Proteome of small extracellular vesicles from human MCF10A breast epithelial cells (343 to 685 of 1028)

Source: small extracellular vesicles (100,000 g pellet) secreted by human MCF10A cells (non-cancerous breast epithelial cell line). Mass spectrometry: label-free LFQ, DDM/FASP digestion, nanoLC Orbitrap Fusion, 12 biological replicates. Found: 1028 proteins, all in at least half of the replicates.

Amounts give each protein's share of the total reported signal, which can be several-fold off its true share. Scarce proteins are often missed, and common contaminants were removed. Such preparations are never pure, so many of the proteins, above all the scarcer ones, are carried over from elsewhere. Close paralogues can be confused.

CLIC4: 0.022%, annotated in: cytoplasm and cytoskeleton; GNAI1: 0.022%, annotated in: nucleus and cytoplasm; GRB2: 0.022%, annotated in: nucleus and cytoplasm; EMILIN2: 0.022%, annotated in: secreted and extracellular space; RPS9: 0.022%, annotated in: cytoplasm and nucleus; HLA-B: 0.021%, annotated in: cell membrane and endoplasmic reticulum; RSU1: 0.021%; CSPG5: 0.021%, annotated in: cell membrane and synaptic cell membrane; EFNB1: 0.021%, annotated in: cell membrane and membrane raft; EPRS1: 0.021%, annotated in: cytoplasm and cytosol; RHOB: 0.021%, annotated in: late endosome membrane and cell membrane; RPN2: 0.021%, annotated in: endoplasmic reticulum; CAPZB: 0.021%, annotated in: cytoplasm and cytoskeleton; PRDX2: 0.021%, annotated in: cytoplasm; PROCR: 0.021%, annotated in: membrane; PSMA6: 0.021%, annotated in: cytoplasm and nucleus; RPL4: 0.021%, annotated in: cytoplasm; STX7: 0.021%, annotated in: early endosome membrane; PSMA2: 0.021%, annotated in: cytoplasm and nucleus; STXBP3: 0.021%, annotated in: cytoplasm and cytosol; LYN: 0.021%, annotated in: cell membrane and nucleus; YES1: 0.021%, annotated in: cell membrane and cytoplasm; CASK: 0.02%, annotated in: nucleus and cytoplasm; TUBA4A: 0.02%, annotated in: cytoplasm and cytoskeleton; ADAM9: 0.02%, annotated in: cell membrane and secreted.
SERINC3: 0.02%, annotated in: cell membrane and Golgi; RAP2B: 0.02%, annotated in: recycling endosome membrane; CD99L2: 0.02%, annotated in: cell membrane and cell junction; GNA13: 0.02%, annotated in: cell membrane and melanosome; TFG: 0.02%, annotated in: endoplasmic reticulum; ARHGDIA: 0.02%, annotated in: cytoplasm; HSPA4: 0.019%, annotated in: cytoplasm; TMSB4X: 0.019%, annotated in: cytoplasm and cytoskeleton; DYNC1H1: 0.019%, annotated in: cytoplasm and cytoskeleton; PSAT1: 0.019%; CSNK2B: 0.019%, annotated in: nucleus; PDCD10: 0.019%, annotated in: cytoplasm and Golgi; F13A1: 0.019%, annotated in: cytoplasm and secreted; OCLN: 0.019%, annotated in: cell membrane and cell junction; LAMP1: 0.019%, annotated in: lysosome and endosome membrane; FLOT1: 0.019%, annotated in: cell membrane and endosome; PSMA3: 0.019%, annotated in: cytoplasm and nucleus; RAB8A: 0.019%, annotated in: cell membrane and Golgi; MTHFD1: 0.019%, annotated in: cytoplasm; PTMA: 0.019%, annotated in: nucleus; CD44: 0.018%, annotated in: cell membrane and cell projection; WDR1: 0.018%, annotated in: cytoplasm and cytoskeleton; MYO1C: 0.018%, annotated in: cytoplasm and nucleus; MYDGF: 0.018%, annotated in: secreted and endoplasmic reticulum; EPB41: 0.018%, annotated in: cytoplasm and cytoskeleton.
SLC39A6: 0.018%, annotated in: cell membrane and cell projection; RPS3A: 0.018%, annotated in: cytoplasm and nucleus; SMPDL3B: 0.018%, annotated in: secreted and cell membrane; PYGL: 0.018%, annotated in: cytoplasm and cytosol; UBE2M: 0.018%; RPS4X: 0.018%, annotated in: cytoplasm and nucleus; NID2: 0.018%, annotated in: secreted and extracellular space; TMSB10: 0.018%, annotated in: cytoplasm and cytoskeleton; TMED5: 0.018%, annotated in: endoplasmic reticulum and Golgi; CFL2: 0.018%, annotated in: nucleus and cytoplasm; SCAMP1: 0.017%, annotated in: Golgi and recycling endosome membrane; PARK7: 0.017%, annotated in: cell membrane and cytoplasm; UBE2N: 0.017%, annotated in: nucleus and cytoplasm; GPM6A: 0.017%, annotated in: cell membrane and cell projection; PSMA1: 0.017%, annotated in: cytoplasm and nucleus; TMED7: 0.017%, annotated in: endoplasmic reticulum and Golgi; PGD: 0.017%, annotated in: cytoplasm; ATIC: 0.017%, annotated in: cytoplasm and cytosol; GPC6: 0.017%, annotated in: cell membrane and secreted; SURF4: 0.017%, annotated in: endoplasmic reticulum and Golgi; CRYBG3: 0.017%; IARS1: 0.017%, annotated in: cytoplasm and cytosol; SCRIB: 0.017%, annotated in: cell membrane and cell junction; EPHA2: 0.017%, annotated in: cell membrane and cell projection; FLOT2: 0.017%, annotated in: cell membrane and membrane.
LAMB2: 0.017%, annotated in: secreted and extracellular space; PPP2R1A: 0.016%, annotated in: cytoplasm and nucleus; RACK1: 0.016%, annotated in: cell membrane and cytoplasm; PLEK: 0.016%; PDCD5: 0.016%; CAPZA1: 0.016%, annotated in: cytoplasm and cytoskeleton; VAT1: 0.016%, annotated in: cytoplasm and mitochondrion; TOLLIP: 0.016%, annotated in: cytoplasm and endosome; PLEKHB2: 0.016%, annotated in: recycling endosome membrane; UBE2D2/UBE2D3: 0.016%; PTPRF: 0.016%, annotated in: membrane; HSPE1: 0.016%, annotated in: mitochondrion; NUCB1: 0.016%, annotated in: Golgi and cytoplasm; PSMA4: 0.016%, annotated in: cytoplasm and nucleus; AKAP12: 0.016%, annotated in: cytoplasm and cell cortex; CADM1: 0.016%, annotated in: cell membrane and synapse; ERP44: 0.016%, annotated in: endoplasmic reticulum; PPP2CA: 0.015%, annotated in: cytoplasm and nucleus; RPSA: 0.015%, annotated in: cell membrane and cytoplasm; EEF1B2: 0.015%; TMED2: 0.015%, annotated in: cytoplasmic vesicle membrane and cytoplasmic vesicle; SEPTIN2: 0.015%, annotated in: cytoplasm and cytoskeleton; MOXD1: 0.015%, annotated in: endoplasmic reticulum; GPRC5A: 0.015%, annotated in: cell membrane and cytoplasmic vesicle membrane; SCARB2: 0.015%, annotated in: lysosome.
PGM1: 0.015%, annotated in: cytoplasm; DDAH2: 0.015%, annotated in: cytoplasm and mitochondrion; SLC1A4: 0.015%, annotated in: membrane and melanosome; ACLY: 0.015%, annotated in: cytoplasm and cytosol; HSPB1: 0.015%, annotated in: cytoplasm and nucleus; KPNB1: 0.015%, annotated in: cytoplasm and nucleus; GNB4: 0.015%; RPL15: 0.015%, annotated in: cytoplasm; SYNGR2: 0.015%, annotated in: cytoplasmic vesicle membrane and cytoplasmic vesicle; DNAJC7: 0.015%, annotated in: cytoplasm and nucleus; ARF5: 0.015%, annotated in: Golgi and cytoplasm; UBE2V1: 0.015%, annotated in: nucleus; AHNAK: 0.015%, annotated in: nucleus; PELP1: 0.015%, annotated in: nucleus and nucleolus; PRKCB: 0.015%, annotated in: cytoplasm and nucleus; PTP4A2: 0.014%, annotated in: cell membrane and early endosome; SDC4: 0.014%, annotated in: membrane and secreted; HNRNPU: 0.014%, annotated in: nucleus and chromosome; EBP: 0.014%, annotated in: endoplasmic reticulum and nucleus; SLC38A1: 0.014%, annotated in: cell membrane; RTN3: 0.014%, annotated in: endoplasmic reticulum and Golgi; LIMS1: 0.014%, annotated in: cell junction and focal adhesion; GLG1: 0.014%, annotated in: Golgi and cytoplasm; PACSIN2: 0.014%, annotated in: cytoplasm and cytoskeleton; GPM6B: 0.014%, annotated in: cell membrane.
FSCN1: 0.014%, annotated in: cytoplasm and cytosol; RPS26/RPS26P11: 0.014%, annotated in: cytoplasm and cytosol; TBCA: 0.014%, annotated in: cytoplasm and cytoskeleton; AMOT: 0.014%, annotated in: cell junction and tight junction; EMB: 0.014%, annotated in: cell membrane and synapse; PSAP: 0.014%, annotated in: lysosome and secreted; AKR1B1: 0.014%, annotated in: cytoplasm; NPEPPS: 0.014%, annotated in: cytoplasm and cytosol; SUMO2/SUMO4/SUMO3: 0.014%, annotated in: nucleus and pml body; ACTR3: 0.014%, annotated in: cytoplasm and cytoskeleton; SYPL1: 0.013%, annotated in: cytoplasmic vesicle membrane and melanosome; SLC31A1: 0.013%, annotated in: cell membrane and early endosome membrane; EHD3: 0.013%, annotated in: recycling endosome membrane and cell membrane; SERINC5: 0.013%, annotated in: cell membrane and cytoplasm; NCL: 0.013%, annotated in: nucleus and nucleolus; CAPN5: 0.013%; GALK1: 0.013%; H2AC6: 0.013%, annotated in: nucleus and chromosome; PPA1: 0.013%, annotated in: cytoplasm; RPL27A: 0.013%, annotated in: cytoplasm; CCT7: 0.013%, annotated in: cytoplasm; MOB1A/MOB1B: 0.013%; ZDHHC5: 0.013%, annotated in: cell membrane and synapse; PSMB4: 0.013%, annotated in: cytoplasm and nucleus; PSMB6: 0.013%, annotated in: cytoplasm and nucleus.
NME2: 0.013%, annotated in: cytoplasm and cell projection; NUCB2: 0.013%, annotated in: Golgi and membrane; WDR6: 0.013%, annotated in: cytoplasm; ATP2A2: 0.013%, annotated in: endoplasmic reticulum and sarcoplasmic reticulum membrane; CHMP3: 0.013%, annotated in: cytoplasm and cytosol; CSNK2A1/CSNK2A3: 0.012%, annotated in: nucleus; CPNE1: 0.012%, annotated in: nucleus and cytoplasm; VPS25: 0.012%, annotated in: cytoplasm and endosome membrane; STT3A: 0.012%, annotated in: endoplasmic reticulum; VAMP8: 0.012%, annotated in: lysosome and early endosome membrane; ERP29: 0.012%, annotated in: endoplasmic reticulum and melanosome; MYO1D: 0.012%, annotated in: cytoplasm and perikaryon; TMED4: 0.012%, annotated in: endoplasmic reticulum; RAB1B/RAB1C: 0.012%, annotated in: cytoplasm and membrane; MYH10: 0.012%, annotated in: cell projection and lamellipodium; DARS1: 0.012%, annotated in: cytoplasm and cytosol; APMAP: 0.012%, annotated in: membrane; TPM4: 0.012%, annotated in: cytoplasm and cytoskeleton; PSMB5: 0.012%, annotated in: cytoplasm and nucleus; HSPH1: 0.012%, annotated in: cytoplasm; PIP4K2A: 0.012%, annotated in: cell membrane and nucleus; GGH: 0.012%, annotated in: secreted and extracellular space; SIGMAR1: 0.012%, annotated in: nucleus and cytoplasmic vesicle; RPL14: 0.011%, annotated in: cytoplasm; NAP1L4: 0.011%, annotated in: nucleus and cytoplasm.
FHL1: 0.011%, annotated in: cytoplasm and nucleus; PALS2: 0.011%, annotated in: membrane; FBL: 0.011%, annotated in: nucleus and nucleolus; DBI: 0.011%, annotated in: endoplasmic reticulum and Golgi; H2AC20/H2AC18: 0.011%, annotated in: nucleus and chromosome; SSR4: 0.011%, annotated in: endoplasmic reticulum; SSR1: 0.011%, annotated in: endoplasmic reticulum; MTPN: 0.011%, annotated in: cytoplasm and nucleus; SLC6A15: 0.011%, annotated in: membrane; PXDN: 0.011%, annotated in: secreted and extracellular space; NPM1: 0.011%, annotated in: nucleus and nucleolus; GNA11: 0.011%, annotated in: cell membrane and cytoplasm; SNRNP200: 0.011%, annotated in: nucleus; TOM1L1: 0.011%, annotated in: Golgi and endosome membrane; CYRIB: 0.011%, annotated in: membrane and mitochondrion; EVA1B: 0.011%, annotated in: membrane; CHMP6: 0.011%, annotated in: endomembrane system and endosome membrane; ABI1: 0.011%, annotated in: cytoplasm and nucleus; CD109: 0.011%, annotated in: cell membrane; NOTCH2: 0.011%, annotated in: cell membrane and nucleus; DAG1: 0.011%, annotated in: secreted and extracellular space; LAS1L: 0.011%, annotated in: nucleus and nucleolus; HLA-G: 0.011%, annotated in: cell membrane and endoplasmic reticulum; PHB1: 0.011%, annotated in: mitochondrion and nucleus; APRT: 0.01%, annotated in: cytoplasm.
COL6A1: 0.01%, annotated in: secreted and extracellular space; ATP6V0D1: 0.01%, annotated in: membrane and lysosome; APLP2: 0.01%, annotated in: cell membrane and nucleus; RPS16: 0.01%, annotated in: cytoplasm and nucleus; PSMB2: 0.01%, annotated in: cytoplasm and nucleus; ARF4: 0.01%, annotated in: Golgi and membrane; CD320: 0.01%, annotated in: cell membrane; STK26: 0.01%, annotated in: cytoplasm and Golgi; SERPINH1: 0.01%, annotated in: endoplasmic reticulum; TSPAN33: 0.01%, annotated in: cell membrane and cell junction; ATP2B4: 0.01%, annotated in: cell membrane and cell projection; MYO1B: 0.01%; DDT/DDTL: 0.01%, annotated in: cytoplasm; VANGL1: 0.01%, annotated in: cell membrane; EIF5A/EIF5AL1/EIF5A2: 0.01%, annotated in: cytoplasm and nucleus; FYN: 0.01%, annotated in: cytoplasm and nucleus; DSTN: 0.01%; SLC19A1: 0.01%, annotated in: cell membrane and apical cell membrane; RSPRY1: 0.01%, annotated in: secreted; RALB: 0.0099%, annotated in: cell membrane and midbody; CLDND1: 0.0098%, annotated in: cell junction and tight junction; TPBG: 0.0098%, annotated in: cell membrane; PLXNB2: 0.0098%, annotated in: cell membrane; ANO6: 0.0098%, annotated in: cell membrane; EEF1D: 0.0098%, annotated in: nucleus.
ENAH: 0.0098%, annotated in: cytoplasm and cytoskeleton; FERMT2: 0.0097%, annotated in: cytoplasm and cell cortex; PARVB: 0.0097%, annotated in: cell junction and focal adhesion; TTYH2: 0.0097%, annotated in: cell membrane; ARPC4: 0.0097%, annotated in: cytoplasm and cytoskeleton; STAMBP: 0.0097%, annotated in: nucleus and membrane; FZD7/FZD2: 0.0096%, annotated in: cell membrane and endosome membrane; G6PD: 0.0096%, annotated in: cytoplasm and cytosol; ITGA1: 0.0095%, annotated in: membrane; RPL13: 0.0094%, annotated in: cytoplasm; UCHL1: 0.0094%, annotated in: cytoplasm and endoplasmic reticulum; DDOST: 0.0094%, annotated in: endoplasmic reticulum; PLD3: 0.0094%, annotated in: endoplasmic reticulum and lysosome; TSPAN18: 0.0093%, annotated in: membrane; NECTIN2: 0.0093%, annotated in: cell membrane; LRRC57: 0.0092%, annotated in: membrane; AP2B1: 0.0091%, annotated in: cell membrane and membrane; HINT1: 0.0091%, annotated in: cytoplasm and nucleus; UBE2L3: 0.0091%, annotated in: nucleus and cytoplasm; NAPA: 0.0091%, annotated in: cell membrane; TM9SF2: 0.009%, annotated in: endosome membrane and Golgi; RASA3: 0.009%, annotated in: cell membrane; TOP2A: 0.009%, annotated in: cytoplasm and nucleus; PSMD2: 0.009%; DAD1: 0.0088%, annotated in: endoplasmic reticulum.
RAB21: 0.0088%, annotated in: endoplasmic reticulum and Golgi; NUTF2: 0.0087%, annotated in: cytoplasm and cytosol; CCDC50: 0.0087%, annotated in: cytoplasm; RPLP1: 0.0087%; RPS18: 0.0086%, annotated in: cytoplasm; NHERF2: 0.0085%, annotated in: endomembrane system and nucleus; CYSTM1: 0.0085%, annotated in: membrane; PRNP: 0.0085%, annotated in: cell membrane and Golgi; ITM2B: 0.0085%, annotated in: Golgi and cell membrane; SSBP1: 0.0084%, annotated in: mitochondrion; TAOK1: 0.0084%, annotated in: cytoplasm; HNRNPK: 0.0084%, annotated in: cytoplasm and nucleus; YARS1: 0.0084%, annotated in: cytoplasm and nucleus; AFDN: 0.0083%, annotated in: cell junction and adherens junction; CKMT1A: 0.0083%, annotated in: mitochondrion; RUVBL1: 0.0083%, annotated in: nucleus and nucleoplasm; GPC1: 0.0082%, annotated in: cell membrane and endosome; NUDC: 0.0082%, annotated in: cytoplasm and cytoskeleton; NOMO2/NOMO3/NOMO1: 0.0081%, annotated in: endoplasmic reticulum; EEF1E1: 0.0081%, annotated in: cytoplasm and cytosol; TEX10: 0.0081%, annotated in: nucleus and nucleoplasm; RPS6: 0.0081%, annotated in: cytoplasm and nucleus; HEXB: 0.0081%, annotated in: lysosome and cytoplasmic vesicle; SLC1A3: 0.008%, annotated in: cell membrane; STXBP2: 0.008%.
RPL13A: 0.008%, annotated in: cytoplasm; PGRMC2: 0.008%, annotated in: membrane and nucleus; STX3: 0.008%, annotated in: apical cell membrane and nucleus; SLC5A3: 0.008%, annotated in: apical cell membrane and basolateral cell membrane; TALDO1: 0.008%, annotated in: nucleus and cytoplasm; RPL24: 0.0079%, annotated in: cytoplasm; VAMP7: 0.0079%, annotated in: cytoplasmic vesicle and secretory vesicle membrane; VASP: 0.0079%, annotated in: cytoplasm and cytoskeleton; CDK1: 0.0079%, annotated in: nucleus and cytoplasm; CAD: 0.0078%, annotated in: cytoplasm and nucleus; CAND1: 0.0078%, annotated in: cytoplasm and nucleus; AGTRAP: 0.0078%, annotated in: endoplasmic reticulum and Golgi; PCBP1: 0.0078%, annotated in: nucleus and cytoplasm; ANXA3: 0.0078%; IGF2: 0.0077%, annotated in: secreted; DHX9: 0.0077%, annotated in: nucleus and nucleoplasm; SAR1A: 0.0077%, annotated in: endoplasmic reticulum and Golgi; FABP5: 0.0077%, annotated in: cytoplasm and nucleus; TSPAN5: 0.0076%, annotated in: cell membrane; RPL18A: 0.0076%, annotated in: cytoplasm; KIRREL1: 0.0076%, annotated in: cell membrane; WDR18: 0.0075%, annotated in: nucleus and nucleolus; CPD: 0.0075%, annotated in: cell membrane; RAB13: 0.0075%, annotated in: cell membrane and cytoplasmic vesicle membrane; NCS1: 0.0074%, annotated in: Golgi and postsynaptic density.
CLTA: 0.0074%, annotated in: cytoplasmic vesicle membrane and membrane; TUBB8: 0.0073%, annotated in: cytoplasm and cytoskeleton; ITM2C: 0.0073%, annotated in: lysosome and cell membrane; TSPAN15: 0.0073%, annotated in: cell membrane and late endosome membrane; IMPDH2: 0.0073%, annotated in: cytoplasm and nucleus; ADK: 0.0073%, annotated in: nucleus and cytoplasm; CYB5B: 0.0073%, annotated in: mitochondrion; GNG10: 0.0073%, annotated in: cell membrane; AP2A1: 0.0073%, annotated in: cell membrane and membrane; NUDT5: 0.0072%, annotated in: nucleus; CAPNS1: 0.0072%, annotated in: cytoplasm and cell membrane; IFNGR1: 0.0072%, annotated in: cell membrane; CBR1: 0.0071%, annotated in: cytoplasm; CLEC1B: 0.0071%, annotated in: membrane; PACSIN3: 0.0071%, annotated in: cytoplasm and cell membrane; FARP1: 0.0071%, annotated in: cell membrane and synapse; SEPTIN7: 0.007%, annotated in: cytoplasm and chromosome; ATP6V0A1: 0.007%, annotated in: cytoplasmic vesicle and clathrin-coated vesicle membrane; MYL12A/MYL12B/MYL9: 0.007%; SLC39A14: 0.007%, annotated in: cell membrane and apical cell membrane; TXNDC17: 0.007%, annotated in: cytoplasm; LARS1: 0.007%, annotated in: cytoplasm; TARS1: 0.007%, annotated in: cytoplasm; MPP2: 0.0069%, annotated in: cytoplasm and cytoskeleton; SLC25A5: 0.0069%, annotated in: mitochondrion and membrane.
TM9SF3: 0.0069%, annotated in: membrane; LAMA4: 0.0069%, annotated in: secreted and extracellular space; PLXNA1: 0.0067%, annotated in: cell membrane; HNRNPM: 0.0067%, annotated in: nucleus and nucleolus; TUBB2A: 0.0067%, annotated in: cytoplasm and cytoskeleton; SLC26A2: 0.0067%, annotated in: cell membrane and apical cell membrane; CYB5R3: 0.0067%, annotated in: endoplasmic reticulum and mitochondrion; NCR3LG1: 0.0066%, annotated in: cell membrane; RPL8: 0.0066%, annotated in: cytoplasm; RPS3: 0.0065%, annotated in: cytoplasm and nucleus; S100A10: 0.0065%; PCYOX1: 0.0065%, annotated in: lysosome; ALDH9A1: 0.0065%, annotated in: cytoplasm and cytosol; GIPC1: 0.0065%, annotated in: cytoplasm and membrane; ACSL3: 0.0065%, annotated in: mitochondrion and peroxisome; YBX1: 0.0065%, annotated in: cytoplasm and nucleus; LANCL1: 0.0065%, annotated in: cytoplasm and cell membrane; CAP1: 0.0065%, annotated in: cell membrane.